**STAT4 Signal transducer and activator of transcription 4 in Homo sapiens**

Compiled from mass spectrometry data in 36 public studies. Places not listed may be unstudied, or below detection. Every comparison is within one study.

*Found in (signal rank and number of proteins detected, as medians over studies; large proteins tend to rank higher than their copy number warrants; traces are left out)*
monocyte-derived macrophages  #2000 of 5800 (2 studies, 1400 to 2700)
T cells  #1800 of 4200 (4 studies, 1500 to 2400)
CD8+ T cells  #1500 of 2800 (2 studies, 1200 to 1800)
activated CD4+ T cells  #1900 of 3400 (1 study)
thymus  #1800 of 3100 (1 study)
CD8+ CAR-T cells  #2600 of 6400 (1 study)
CD4+ CAR-T cells  #2400 of 5100 (1 study)
CD3+ T cells  #1900 of 3100 (1 study)
left atrium  #2600 of 5300 (1 study)
CD4+CCR6+ T cells  #2600 of 5000 (1 study)
induced regulatory T cells  #2200 of 3500 (1 study)
left ventricle  #2800 of 5600 (2 studies, 2300 to 3300)
NCI-H929 cells  #3600 of 8500 (1 study)
iPSC-derived cardiomyocytes  #3200 of 6500 (1 study)
right atrium  #2900 of 5300 (1 study)
naive T cells  #3200 of 5400 (1 study)
KBM-7 cells  #3800 of 7500 (1 study)
memory T cells  #3400 of 5500 (1 study)
cardiac organoids  #4100 of 6600 (1 study)
peripheral blood mononuclear cells  #4300 of 6300 (3 studies, 3300 to 4500)
lymphoma cell lines  #5400 of 9100 (1 study)
JJN-3 cells  #5400 of 8400 (1 study)

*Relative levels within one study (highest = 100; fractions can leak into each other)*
TALL-104 cells 100, ALL-SIL cells 55, MOLT-16 cells 45, COG-LL-332h cells 44, down to MHH-CALL-3 cells 4

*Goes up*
LPS (6 h) vs unstimulated [human iPSC-derived macrophages (KOLF2 line) differentiated in culture]: 2-fold (n=3)
LPS (24 h) vs unstimulated [human iPSC-derived macrophages (KOLF2 line) differentiated in culture]: 3-fold (n=3)
day 7 of differentiation vs day 0 iPSCs [human Ff-I01 iPSCs differentiated into hepatocyte-like cells in 2D culture]: 4.2-fold (n=3)
day 9 of differentiation vs day 0 iPSCs [human Ff-I01 iPSCs differentiated into hepatocyte-like cells in 2D culture]: 5.6-fold (n=3)
YKL-06-102 (24 h) vs DMSO [human MM.1S multiple myeloma cells]: 1.9-fold (n=2)
dexamethasone plus spironolactone 10 µM vs solvent control [human MM1.S multiple myeloma cells]: 1.6-fold (n=4)
M1 polarization (LPS + IFN-gamma) vs M2 polarization (IL-4 + IL-13) [in vitro polarized macrophages derived from blood monocytes of healthy donors]: 17-fold (n=3)

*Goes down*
IFN-beta deltaS13 10x vs mock [human A549 lung epithelial cells carrying an ISG15-promoter Renilla reporter (AIR cells)]: 1.6-fold (n=3)
triple-negative breast tumor vs matched adjacent non-tumor tissue [surgically resected breast tissue from patients with triple-negative breast cancer]: 2.8-fold (n=9)
iPSC 201B7 vs parental dermal fibroblasts [human induced pluripotent stem cells 201B7 vs human dermal fibroblasts HDF1388 in culture]: quantified only in Fibroblasts (n=3)
stimulation (anti-CD3/CD28, IL-12, IL-18, 18 h) vs IL-2 only [IL-2 expanded human MAIT cells isolated from blood and cultured]: 1.5-fold (n=4)
chronic vs acute stimulation at day 8 [in vitro stimulated primary human T cells]: 3-fold (n=3)
TNF plus cycloheximide (24 h) vs before treatment [culture supernatant of human THP-1 cells]: 2.2-fold (n=4)

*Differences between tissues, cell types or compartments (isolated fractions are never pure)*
nucleus vs cytosol, resting cells [Homo sapiens CD4+ T cells]: 4.4-fold lower (n=3)
membrane/organelle fraction vs cytosol, resting cells [Homo sapiens CD4+ T cells]: 2.8-fold lower (n=3)

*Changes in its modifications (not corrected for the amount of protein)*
K405 acetylation (Q14765): KANSL2 knockout vs wild type [human JJN3 multiple myeloma cells]: 1.8-fold higher (n=4)